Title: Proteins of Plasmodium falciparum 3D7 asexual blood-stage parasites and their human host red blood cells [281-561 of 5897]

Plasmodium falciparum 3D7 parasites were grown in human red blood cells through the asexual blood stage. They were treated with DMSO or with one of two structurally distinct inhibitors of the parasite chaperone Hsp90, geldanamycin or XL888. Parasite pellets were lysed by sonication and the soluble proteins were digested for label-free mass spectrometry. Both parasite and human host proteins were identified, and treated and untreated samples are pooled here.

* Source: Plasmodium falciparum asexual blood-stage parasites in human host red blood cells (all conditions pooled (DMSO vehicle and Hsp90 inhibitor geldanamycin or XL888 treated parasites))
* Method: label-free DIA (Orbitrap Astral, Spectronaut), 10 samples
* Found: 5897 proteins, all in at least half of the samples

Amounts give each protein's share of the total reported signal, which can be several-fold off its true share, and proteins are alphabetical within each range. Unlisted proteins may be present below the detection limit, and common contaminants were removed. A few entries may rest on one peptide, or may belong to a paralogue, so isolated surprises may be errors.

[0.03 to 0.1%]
* ABCA3 (Phospholipid-transporting ATPase ABCA3) [Q99758] from Homo sapiens
* ABCB6 (ATP-binding cassette sub-family B member 6) [Q9NP58] from Homo sapiens
* ACP1 (Low molecular weight phosphotyrosine protein phosphatase) [P24666] from Homo sapiens
* ACT2 (Actin-2) [Q8ILW9] from Plasmodium falciparum
* ACTG1 (Actin, cytoplasmic 2) [P63261] from Homo sapiens
* ADD3 (Gamma-adducin) [Q9UEY8] from Homo sapiens
* AK1 (Adenylate kinase isoenzyme 1) [P00568] from Homo sapiens
* APEH (Acylamino-acid-releasing enzyme) [P13798] from Homo sapiens
* AQP (Aquaglyceroporin) [Q8II36] from Plasmodium falciparum
* ARF3/ARF1 (ADP-ribosylation factor 3) [P61204] from Homo sapiens
* ATP2B1 (Plasma membrane calcium-transporting ATPase 1) [P20020] from Homo sapiens
* ATP2B4 (Plasma membrane calcium-transporting ATPase 4) [P23634] from Homo sapiens
* ATP4 (P-type sodium-transporting ATPase4) [A0A143ZZK9] from Plasmodium falciparum
* ATP6V1A (V-type proton ATPase catalytic subunit A) [P38606] from Homo sapiens
* ATP6V1B2 (V-type proton ATPase subunit B, brain isoform) [P21281] from Homo sapiens
* BLVRA (Biliverdin reductase A) [P53004] from Homo sapiens
* CA2 (Carbonic anhydrase 2) [P00918] from Homo sapiens
* CAM (Calmodulin) [P62203] from Plasmodium falciparum
* CAPN1 (Calpain-1 catalytic subunit) [P07384] from Homo sapiens
* CD44 (CD44 antigen) [P16070] from Homo sapiens
* CD55 (Complement decay-accelerating factor) [P08174] from Homo sapiens
* CD58 (Lymphocyte function-associated antigen 3) [P19256] from Homo sapiens
* CDC42 (Cell division control protein 42 homolog) [P60953] from Homo sapiens
* CFL1 (Cofilin-1) [P23528] from Homo sapiens
* CLTC (Clathrin heavy chain 1) [Q00610] from Homo sapiens
* CYBRD1 (Plasma membrane ascorbate-dependent reductase CYBRD1) [Q53TN4] from Homo sapiens
* DENND4C (DENN domain-containing protein 4C) [Q5VZ89] from Homo sapiens
* DENND5A (DENN domain-containing protein 5A) [Q6IQ26] from Homo sapiens
* EEF2 (Elongation factor 2) [P13639] from Homo sapiens
* EPX (Eosinophil peroxidase) [P11678] from Homo sapiens
* ERMAP (Erythroid membrane-associated protein) [Q96PL5] from Homo sapiens
* FAM90A18/FAM90A19 (Protein FAM90A18) [P0DV75] from Homo sapiens
* FBXO7 (F-box only protein 7) [Q9Y3I1] from Homo sapiens
* FKBP35 (Peptidyl-prolyl cis-trans isomerase FKBP35) [Q8I4V8] from Plasmodium falciparum
* FP3 (Falcipain-3) [Q8IIL0] from Plasmodium falciparum
* GFUS (GDP-L-fucose synthase) [Q13630] from Homo sapiens
* GLIPR2 (Golgi-associated plant pathogenesis-related protein 1) [Q9H4G4] from Homo sapiens
* GluPho (Bifunctional glucose-6-phosphate 1-dehydrogenase/6-phosphogluconolactonase) [Q8IKU0] from Plasmodium falciparum
* GMPS (GMP synthase [glutamine-hydrolyzing]) [Q8IJR9] from Plasmodium falciparum
* GNAI2 (Guanine nucleotide-binding protein G(i) subunit alpha-2) [P04899] from Homo sapiens
* GNB2 (Guanine nucleotide-binding protein G(I)/G(S)/G(T) subunit beta-2) [P62879] from Homo sapiens
* GR (Glutathione reductase) [O15770] from Plasmodium falciparum
* GSTO1 (Glutathione S-transferase omega-1) [P78417] from Homo sapiens
* GYPA (Glycophorin-A) [P02724] from Homo sapiens
* GYPC (Glycophorin-C) [P04921] from Homo sapiens
* H1-3 (Histone H1.3) [P16402] from Homo sapiens
* H2BC17/H2BC3/H2BC21 (Histone H2B type 1-O) [P23527] from Homo sapiens
* H3C1/H3-3A/H3C15 (Histone H3.1) [P68431] from Homo sapiens
* HPRT1 (Hypoxanthine-guanine phosphoribosyltransferase) [P00492] from Homo sapiens
* HRG (Histidine-rich glycoprotein) [P04196] from Homo sapiens
* HSPA2 (Heat shock-related 70 kDa protein 2) [P54652] from Homo sapiens
* HSPA8 (Heat shock cognate 71 kDa protein) [P11142] from Homo sapiens
* KEL (Kell blood group glycoprotein) [P23276] from Homo sapiens
* M18AAP (Aspartyl aminopeptidase) [Q8I2J3] from Plasmodium falciparum
* MSP1 (Merozoite surface protein 1) [Q8I0U8] from Plasmodium falciparum
* MSP9 (Merozoite surface protein 9) [Q8I5D2] from Plasmodium falciparum
* NAPRT (Nicotinate phosphoribosyltransferase) [Q6XQN6] from Homo sapiens
* NT1 (Nucleoside transporter 1) [Q8IDM6] from Plasmodium falciparum
* PF11_0207 (Uncharacterized protein PF3D7_1120000) [Q8IIG7] from Plasmodium falciparum
* PF3D7_0105200 (Heptatricopeptide repeat and RAP domain-containing protein, putative) [Q8I289] from Plasmodium falciparum
* PF3D7_0106100 (V-type proton ATPase subunit C) [Q8I280] from Plasmodium falciparum
* PF3D7_0108000 (Proteasome subunit beta) [Q8I261] from Plasmodium falciparum
* PF3D7_0108300 (Leucine-rich repeat protein) [Q8I259] from Plasmodium falciparum
* PF3D7_0110700 (Chromatin assembly factor 1 protein WD40 domain, putative) [Q8I238] from Plasmodium falciparum
* PF3D7_0202000 (Knob-associated histidine-rich protein) [Q9TY99] from Plasmodium falciparum
* PF3D7_0205500 (DNA-directed RNA polymerase II 16 kDa subunit, putative) [O96150] from Plasmodium falciparum
* PF3D7_0205900 (26S proteasome regulatory subunit RPN1, putative) [O96153] from Plasmodium falciparum
* PF3D7_0211800 (asparagine--tRNA ligase) [O96198] from Plasmodium falciparum
* PF3D7_0212300 (Eukaryotic peptide chain release factor subunit 1) [O96203] from Plasmodium falciparum
* PF3D7_0215700 (DNA-directed RNA polymerase subunit beta) [O96236] from Plasmodium falciparum
* PF3D7_0217100 (ATP synthase subunit alpha) [O96252] from Plasmodium falciparum
* PF3D7_0220000 (Circumsporozoite protein) [O96275] from Plasmodium falciparum
* PF3D7_0302900 (Exportin-1, putative) [O77312] from Plasmodium falciparum
* PF3D7_0305700 (Ubiquitin-conjugating enzyme E2, putative) [O97241] from Plasmodium falciparum
* PF3D7_0306800 (CCT-beta) [O97247] from Plasmodium falciparum
* PF3D7_0309500 (asparagine synthase (glutamine-hydrolyzing)) [O77330] from Plasmodium falciparum
* PF3D7_0315100 (Eukaryotic translation initiation factor 4E) [O97266] from Plasmodium falciparum
* PF3D7_0317000 (Proteasome subunit alpha type-3, putative) [O77396] from Plasmodium falciparum
* PF3D7_0402000 (Plasmodium RESA N-terminal domain-containing protein) [Q8I206] from Plasmodium falciparum
* PF3D7_0406100 (Vacuolar proton pump subunit B) [Q6ZMA8] from Plasmodium falciparum
* PF3D7_0406400 (hydroxyacylglutathione hydrolase) [C0H490] from Plasmodium falciparum
* PF3D7_0413600 (26S protease regulatory subunit 6B, putative) [Q8I1V1] from Plasmodium falciparum
* PF3D7_0417200 (Bifunctional dihydrofolate reductase-thymidylate synthase) [Q8I1R6] from Plasmodium falciparum
* PF3D7_0419600 (Ran-specific GTPase-activating protein 1, putative) [Q76NN6] from Plasmodium falciparum
* PF3D7_0423700 (Early transcribed membrane protein 4) [Q8IFM9] from Plasmodium falciparum
* PF3D7_0501000 (EMP1-trafficking protein) [Q8I490] from Plasmodium falciparum
* PF3D7_0501500 (Rhoptry-associated protein 3) [Q8I485] from Plasmodium falciparum
* PF3D7_0501600 (Rhoptry-associated protein 2) [Q8I484] from Plasmodium falciparum
* PF3D7_0503300 (Serine/arginine-rich splicing factor 12) [Q8I468] from Plasmodium falciparum
* PF3D7_0512600 (Ras-related protein Rab-1B) [A0A5K1K8H7] from Plasmodium falciparum
* PF3D7_0517300 (Serine/arginine-rich splicing factor 1) [Q8I3T5] from Plasmodium falciparum
* PF3D7_0517400 (FACT complex subunit) [Q8I3T4] from Plasmodium falciparum
* PF3D7_0518300 (Proteasome subunit beta) [A0A5K1K7U1] from Plasmodium falciparum
* PF3D7_0523000 (Multidrug resistance protein 1) [Q7K6A5] from Plasmodium falciparum
* PF3D7_0524400 (Ribosome-interacting GTPase 1, putative) [A0A5K1K870] from Plasmodium falciparum
* PF3D7_0527500 (Hsc70-interacting protein) [Q8I3J0] from Plasmodium falciparum
* PF3D7_0528200 (Eukaryotic translation initiation factor 3 subunit E) [Q8I3I5] from Plasmodium falciparum
* PF3D7_0605100 (RNA-binding protein, putative) [C6KSP9] from Plasmodium falciparum
* PF3D7_0607000 (Eukaryotic translation initiation factor 5B) [C6KSR8] from Plasmodium falciparum
* PF3D7_0610800 (transketolase) [C6KSV3] from Plasmodium falciparum
* PF3D7_0612100 (Eukaryotic translation initiation factor 3 subunit L) [C6KSW5] from Plasmodium falciparum
* PF3D7_0612900 (Nucleolar GTP-binding protein 1) [C6KSX2] from Plasmodium falciparum
* PF3D7_0617900 (Histone H3) [C6KT19] from Plasmodium falciparum
* PF3D7_0619500 (Acyl-CoA synthetase) [C6KT35] from Plasmodium falciparum
* PF3D7_0621800 (Nascent polypeptide-associated complex subunit alpha, putative) [C6KT55] from Plasmodium falciparum
* PF3D7_0627700 (Transportin) [C6KTB3] from Plasmodium falciparum
* PF3D7_0703500 (Erythrocyte membrane-associated antigen) [Q8IC35] from Plasmodium falciparum
* PF3D7_0705700 (40S ribosomal protein S29, putative) [C0H4K8] from Plasmodium falciparum
* PF3D7_0706000 (Importin-7, putative) [C0H4L1] from Plasmodium falciparum
* PF3D7_0710600 (60S ribosomal protein L34) [Q8IBY4] from Plasmodium falciparum
* PF3D7_0711500 (Regulator of chromosome condensation, putative) [C0H4M6] from Plasmodium falciparum
* PF3D7_0716200 (PDCD2 domain-containing protein, putative) [Q8IBT8] from Plasmodium falciparum
* PF3D7_0717700 (serine--tRNA ligase) [Q8IBS3] from Plasmodium falciparum
* PF3D7_0719600 (60S ribosomal protein L11a, putative) [Q8IBQ6] from Plasmodium falciparum
* PF3D7_0721100 (Uncharacterized protein) [Q8IBP0] from Plasmodium falciparum
* PF3D7_0731300 (Plasmodium RESA N-terminal domain-containing protein) [Q8IBE9] from Plasmodium falciparum
* PF3D7_0802000 (Glutamate dehydrogenase, putative) [Q8IAM0] from Plasmodium falciparum
* PF3D7_0807300 (Ras-related protein Rab-18) [Q7K6B0] from Plasmodium falciparum
* PF3D7_0807500 (Proteasome subunit alpha type-6, putative) [Q8IAR3] from Plasmodium falciparum
* PF3D7_0807900 (tyrosine--tRNA ligase) [Q8IAR7] from Plasmodium falciparum
* PF3D7_0809700 (RuvB-like helicase) [Q8IAT2] from Plasmodium falciparum
* PF3D7_0810600 (RNA helicase) [Q8IAU1] from Plasmodium falciparum
* PF3D7_0812400 (Importin subunit alpha) [Q8IAW0] from Plasmodium falciparum
* PF3D7_0815600 (Eukaryotic translation initiation factor 3 subunit G) [Q8IAZ3] from Plasmodium falciparum
* PF3D7_0816600 (Chaperone protein ClpB1) [Q8IB03] from Plasmodium falciparum
* PF3D7_0817900 (High mobility group protein B2) [Q8IB14] from Plasmodium falciparum
* PF3D7_0819600 (Ubiquitin-like domain-containing protein) [Q8IB31] from Plasmodium falciparum
* PF3D7_0821700 (Large ribosomal subunit protein eL22) [Q8IB51] from Plasmodium falciparum
* PF3D7_0823200 (RNA-binding protein, putative) [Q8IB66] from Plasmodium falciparum
* PF3D7_0824400 (Nucleoside transporter 2) [Q8IB78] from Plasmodium falciparum
* PF3D7_0830500 (Sporozoite and liver stage tryptophan-rich protein, putative) [Q8IBD1] from Plasmodium falciparum
* PF3D7_0831400 (Plasmodium RESA N-terminal domain-containing protein) [C0H4Z7] from Plasmodium falciparum
* PF3D7_0903700 (Tubulin alpha chain) [Q6ZLZ9] from Plasmodium falciparum
* PF3D7_0903900 (60S ribosomal protein L32) [Q8I3B0] from Plasmodium falciparum
* PF3D7_0904800 (Replication protein A1, small) [Q8I3A1] from Plasmodium falciparum
* PF3D7_0914700 (Major facilitator superfamily-related transporter, putative) [Q8I305] from Plasmodium falciparum
* PF3D7_0918300 (Eukaryotic translation initiation factor 3 subunit F, putative) [Q8I2X0] from Plasmodium falciparum
* PF3D7_0920800 (Inosine-5'-monophosphate dehydrogenase) [Q8I2U5] from Plasmodium falciparum
* PF3D7_0922600 (Glutamine synthetase, putative) [C0H551] from Plasmodium falciparum
* PF3D7_0923000 (DNA-directed RNA polymerase II subunit RPB3, putative) [Q8I2S6] from Plasmodium falciparum
* PF3D7_0931800 (Proteasome subunit beta type-6, putative) [Q8I0U7] from Plasmodium falciparum
* PF3D7_1001500 (Early transcribed membrane protein 10.1) [Q8IK21] from Plasmodium falciparum
* PF3D7_1002400.1 (Transformer-2 protein homolog beta, putative) [Q8IK12] from Plasmodium falciparum
* PF3D7_1003500 (40S ribosomal protein S20e, putative) [Q8IK02] from Plasmodium falciparum
* PF3D7_1007900 (Eukaryotic translation initiation factor 3 subunit D) [Q8IJW4] from Plasmodium falciparum
* PF3D7_1008400 (26S protease regulatory subunit 4, putative) [Q8IJW0] from Plasmodium falciparum
* PF3D7_1011400 (Proteasome subunit beta) [Q8IJT1] from Plasmodium falciparum
* PF3D7_1015200.2 (cysteine--tRNA ligase) [A0A143ZXE7] from Plasmodium falciparum
* PF3D7_1015800 (Ribonucleoside-diphosphate reductase small chain, putative) [Q8IJN8] from Plasmodium falciparum
* PF3D7_1019400 (60S ribosomal protein L30e, putative) [Q8IJK8] from Plasmodium falciparum
* PF3D7_1022400 (Serine/arginine-rich splicing factor 4) [Q8IJI0] from Plasmodium falciparum
* PF3D7_1038000.2 (Antigen UB05) [A0A143ZXE4] from Plasmodium falciparum
* PF3D7_1102200 (DnaJ protein, putative) [Q8IIX8] from Plasmodium falciparum
* PF3D7_1104000 (phenylalanine--tRNA ligase) [Q8IIW2] from Plasmodium falciparum
* PF3D7_1104200 (Chromatin remodeling protein) [Q8IIW0] from Plasmodium falciparum
* PF3D7_1105600 (Translocon component PTEX88) [Q8IIU7] from Plasmodium falciparum
* PF3D7_1107300 (Polyadenylate-binding protein-interacting protein 1, putative) [Q8IIS9] from Plasmodium falciparum
* PF3D7_1108400 (Casein kinase 2, alpha subunit) [Q8IIR9] from Plasmodium falciparum
* PF3D7_1108700 (DnaJ homolog subfamily C member 16) [Q8IIR6] from Plasmodium falciparum
* PF3D7_1113400 (Ubiquitin domain-containing protein DSK2, putative) [Q8IIM8] from Plasmodium falciparum
* PF3D7_1116800 (Heat shock protein 101) [Q8IIJ8] from Plasmodium falciparum
* PF3D7_1118300 (Insulinase, putative) [Q8III5] from Plasmodium falciparum
* PF3D7_1123400 (Eukaryotic peptide chain release factor GTP-binding subunit) [Q8IIC9] from Plasmodium falciparum
* PF3D7_1124600 (ethanolamine kinase) [Q8IIB7] from Plasmodium falciparum
* PF3D7_1124700 (GrpE protein homolog) [Q8IIB6] from Plasmodium falciparum
* PF3D7_1124900 (60S ribosomal protein L35, putative) [Q8IIB4] from Plasmodium falciparum
* PF3D7_1126000 (threonine--tRNA ligase) [Q8IIA4] from Plasmodium falciparum
* PF3D7_1126900 (Sm protein F) [Q8II94] from Plasmodium falciparum
* PF3D7_1127000 (Protein phosphatase, putative) [Q8II93] from Plasmodium falciparum
* PF3D7_1128200 (Multiprotein-bridging factor 1, putative) [Q8II81] from Plasmodium falciparum
* PF3D7_1130400 (26S protease regulatory subunit 6A, putative) [Q8II60] from Plasmodium falciparum
* PF3D7_1134100 (Protein disulfide isomerase) [Q8II23] from Plasmodium falciparum
* PF3D7_1136300 (Tudor staphylococcal nuclease) [Q8II01] from Plasmodium falciparum
* PF3D7_1140100 (V-type proton ATPase subunit F) [Q8IHW4] from Plasmodium falciparum
* PF3D7_1143400 (Eukaryotic translation initiation factor 4C) [Q8IHT2] from Plasmodium falciparum
* PF3D7_1145400 (Dynamin-like protein) [Q8IHR4] from Plasmodium falciparum
* PF3D7_1149200 (Ring-infected erythrocyte surface antigen) [Q8IHN1] from Plasmodium falciparum
* PF3D7_1149400 (Uncharacterized protein) [Q8IHM9] from Plasmodium falciparum
* PF3D7_1202900 (High mobility group protein B1) [Q8I616] from Plasmodium falciparum
* PF3D7_1205600 (Tetratricopeptide repeat protein, putative) [Q8I5Y9] from Plasmodium falciparum
* PF3D7_1206200 (Eukaryotic translation initiation factor 3 subunit C) [Q8I5Y3] from Plasmodium falciparum
* PF3D7_1211400 (Heat shock protein DNAJ homologue Pfj4) [Q7KQK3] from Plasmodium falciparum
* PF3D7_1212000 (Glutathione peroxidase) [Q8I5T2] from Plasmodium falciparum
* PF3D7_1212700 (Eukaryotic translation initiation factor 3 subunit A) [Q8I5S6] from Plasmodium falciparum
* PF3D7_1218600 (arginine--tRNA ligase) [Q8I5M2] from Plasmodium falciparum
* PF3D7_1219100 (Clathrin heavy chain) [Q8I5L6] from Plasmodium falciparum
* PF3D7_1225800 (E1 ubiquitin-activating enzyme) [Q8I5F9] from Plasmodium falciparum
* PF3D7_1229500 (T-complex protein 1 subunit gamma) [Q8I5C4] from Plasmodium falciparum
* PF3D7_1230400 (ATP-dependent protease subunit ClpQ) [Q8I5B6] from Plasmodium falciparum
* PF3D7_1238100 (Calcyclin-binding protein) [Q8I542] from Plasmodium falciparum
* PF3D7_1238800 (Acyl-CoA synthetase) [Q8I535] from Plasmodium falciparum
* PF3D7_1242800 (Rab GDP dissociation inhibitor) [Q8I501] from Plasmodium falciparum
* PF3D7_1243600 (Translation initiation factor SUI1, putative) [Q8I4Z4] from Plasmodium falciparum
* PF3D7_1248900 (26S protease regulatory subunit 8, putative) [Q8I4U5] from Plasmodium falciparum
* PF3D7_1249100 (THUMP domain-containing protein) [Q8I4U3] from Plasmodium falciparum
* PF3D7_1304500 (Small heat shock protein, putative) [Q8IES0] from Plasmodium falciparum
* PF3D7_1306400 (26S protease regulatory subunit 10B, putative) [Q8IEQ1] from Plasmodium falciparum
* PF3D7_1312900 (Eukaryotic translation initation factor 4 gamma) [C0H5B1] from Plasmodium falciparum
* PF3D7_1318800 (Translocation protein SEC63, putative) [Q8IEC8] from Plasmodium falciparum
* PF3D7_1320600 (Ras-related protein Rab-11A) [Q76NM4] from Plasmodium falciparum
* PF3D7_1323200 (V-type proton ATPase subunit G, putative) [Q8IE84] from Plasmodium falciparum
* PF3D7_1325000 (U6 snRNA-associated Sm-like protein LSm6, putative) [Q8IE68] from Plasmodium falciparum
* PF3D7_1325100 (ribose-phosphate diphosphokinase) [Q8IE67] from Plasmodium falciparum
* PF3D7_1330800 (RNA-binding protein, putative) [Q8IE18] from Plasmodium falciparum
* PF3D7_1331700 (glutamine--tRNA ligase) [Q8IE10] from Plasmodium falciparum
* PF3D7_1332900 (isoleucine--tRNA ligase) [Q8IDZ9] from Plasmodium falciparum
* PF3D7_1333000 (20 kDa chaperonin) [Q8IDZ8] from Plasmodium falciparum
* PF3D7_1333400 (AMMECR1 domain-containing protein) [C0H5F2] from Plasmodium falciparum
* PF3D7_1334200 (Chaperone binding protein, putative) [A0A5K1K963] from Plasmodium falciparum
* PF3D7_1336800 (Nuclear migration protein nudC) [Q8IDW4] from Plasmodium falciparum
* PF3D7_1344800 (aspartate carbamoyltransferase) [A0A5K1K910] from Plasmodium falciparum
* PF3D7_1345700 (Isocitrate dehydrogenase) [Q8I6T2] from Plasmodium falciparum
* PF3D7_1346100 (Protein transport protein SEC61 subunit alpha) [Q8IDN6] from Plasmodium falciparum
* PF3D7_1349200 (glutamate--tRNA ligase) [Q8IDK7] from Plasmodium falciparum
* PF3D7_1351100 (Uncharacterized protein) [Q8IDI8] from Plasmodium falciparum
* PF3D7_1353100 (Uncharacterized protein) [Q8IDG9] from Plasmodium falciparum
* PF3D7_1353200 (Membrane associated histidine-rich protein 2) [Q8IDG8] from Plasmodium falciparum
* PF3D7_1353900 (Proteasome subunit alpha type) [Q8IDG2] from Plasmodium falciparum
* PF3D7_1358700 (YOP1-like protein, putative) [Q8IDB8] from Plasmodium falciparum
* PF3D7_1359400 (CUGBP Elav-like family member 1) [Q8IDB7] from Plasmodium falciparum
* PF3D7_1360900.1 (RNA-binding protein, putative) [C0H5J5] from Plasmodium falciparum
* PF3D7_1361100 (Protein transport protein Sec24A) [C0H5J6] from Plasmodium falciparum
* PF3D7_1362200 (RuvB-like helicase) [Q8ID85] from Plasmodium falciparum
* PF3D7_1366500 (Nucleoside diphosphate kinase) [Q8ID43] from Plasmodium falciparum
* PF3D7_1367700 (Alanine--tRNA ligase) [Q8ID31] from Plasmodium falciparum
* PF3D7_1368100 (26S proteasome regulatory subunit RPN11, putative) [Q8ID28] from Plasmodium falciparum
* PF3D7_1370300 (Membrane associated histidine-rich protein 1) [C0H5L9] from Plasmodium falciparum
* PF3D7_1402300 (26S proteasome regulatory subunit RPN6) [Q8IM66] from Plasmodium falciparum
* PF3D7_1404100 (Cytochrome c, putative) [Q8IM53] from Plasmodium falciparum
* PF3D7_1404900 (Uncharacterized protein) [Q8IM45] from Plasmodium falciparum
* PF3D7_1405600 (Ribonucleoside-diphosphate reductase small chain, putative) [Q8IM38] from Plasmodium falciparum
* PF3D7_1407100 (rRNA 2'-O-methyltransferase fibrillarin) [Q8IM23] from Plasmodium falciparum
* PF3D7_1410200 (CTP synthase) [Q8ILZ3] from Plasmodium falciparum
* PF3D7_1410400 (Rhoptry-associated protein 1) [Q8ILZ1] from Plasmodium falciparum
* PF3D7_1410600 (protein-synthesizing GTPase) [Q8ILY9] from Plasmodium falciparum
* PF3D7_1412300 (Nuclear transport factor 2) [Q8ILX1] from Plasmodium falciparum
* PF3D7_1417500 (H/ACA ribonucleoprotein complex subunit 4, putative) [Q8ILS0] from Plasmodium falciparum
* PF3D7_1417800 (DNA replication licensing factor MCM2) [Q8ILR7] from Plasmodium falciparum
* PF3D7_1419700 (eIF3h C-terminal domain-containing protein) [Q8ILQ3] from Plasmodium falciparum
* PF3D7_1425900 (Protein HGH1 N-terminal domain-containing protein) [Q8ILK4] from Plasmodium falciparum
* PF3D7_1432100 (Voltage-dependent anion-selective channel protein, putative) [Q8ILE3] from Plasmodium falciparum
* PF3D7_1436300 (Translocon component PTEX150) [Q8ILA1] from Plasmodium falciparum
* PF3D7_1439800 (Vesicle-associated membrane protein, putative) [Q8IL71] from Plasmodium falciparum
* PF3D7_1441400 (FACT complex subunit SSRP1) [Q8IL56] from Plasmodium falciparum
* PF3D7_1443900 (Heat shock protein 90, putative) [Q8IL32] from Plasmodium falciparum
* PF3D7_1445100 (histidine--tRNA ligase) [Q8IL22] from Plasmodium falciparum
* PF3D7_1445900 (RNA helicase) [Q8IL13] from Plasmodium falciparum
* PF3D7_1457000 (Signal peptide peptidase) [Q8IKQ9] from Plasmodium falciparum
* PF3D7_1461900 (valine--tRNA ligase) [Q8IKL5] from Plasmodium falciparum
* PF3D7_1463400 (DNA-directed RNA polymerase III subunit RPC4, putative) [Q8IKK2] from Plasmodium falciparum
* PF3D7_1464600 (Serine/threonine protein phosphatase UIS2, putative) [Q8IKJ1] from Plasmodium falciparum
* PF3D7_1466300 (26S proteasome regulatory subunit RPN2, putative) [Q8IKH3] from Plasmodium falciparum
* PF3D7_1474800 (Proteasome subunit alpha type-1, putative) [Q8IK90] from Plasmodium falciparum
* PF3D7_1477300 (Uncharacterized protein) [Q8IK62] from Plasmodium falciparum
* PFE0165w (Cofilin/actin-depolymerizing factor homolog 1) [Q8I467] from Plasmodium falciparum
* pfsec23 (Protein transport protein SEC23) [Q8IB60] from Plasmodium falciparum
* PRKAR1A (cAMP-dependent protein kinase type I-alpha regulatory subunit) [P10644] from Homo sapiens
* proRS (Proline--tRNA ligase) [Q8I5R7] from Plasmodium falciparum
* RAB11B (Ras-related protein Rab-11B) [Q15907] from Homo sapiens
* RAB1B (Ras-related protein Rab-1B) [Q9H0U4] from Homo sapiens
* RAB5A (Ras-related protein Rab-5A) [P20339] from Homo sapiens
* RAC1 (Ras-related C3 botulinum toxin substrate 1) [P63000] from Homo sapiens
* RAN (GTP-binding nuclear protein Ran) [P62826] from Homo sapiens
* RAP2A (Ras-related protein Rap-2a) [P10114] from Homo sapiens
* RBM26 (RNA-binding protein 26) [Q5T8P6] from Homo sapiens
* RBM5 (RNA-binding protein 5) [P52756] from Homo sapiens
* RNH1 (Ribonuclease inhibitor) [P13489] from Homo sapiens
* RP2 (Protein XRP2) [O75695] from Homo sapiens
* RPL10/RPL10L (Large ribosomal subunit protein uL16) [P27635] from Homo sapiens
* RUVBL2 (RuvB-like 2) [Q9Y230] from Homo sapiens
* S100A4 (Protein S100-A4) [P26447] from Homo sapiens
* SERA5 (Serine-repeat antigen protein 5) [Q9TY95] from Plasmodium falciparum
* SMIM1 (Small integral membrane protein 1) [B2RUZ4] from Homo sapiens
* STX7 (Syntaxin-7) [O15400] from Homo sapiens
* TGM2 (Protein-glutamine gamma-glutamyltransferase 2) [P21980] from Homo sapiens
* TPM1 (Tropomyosin alpha-1 chain) [P09493] from Homo sapiens
* TPM2 (Tropomyosin beta chain) [P07951] from Homo sapiens
* TRX2 (Thioredoxin 2) [Q8IDP4] from Plasmodium falciparum
* TUBA3C/TUBA3D (Tubulin alpha-3C chain) [P0DPH7] from Homo sapiens
* TUBB4B (Tubulin beta-4B chain) [P68371] from Homo sapiens
* vapA (V-type proton ATPase catalytic subunit A) [Q76NM6] from Plasmodium falciparum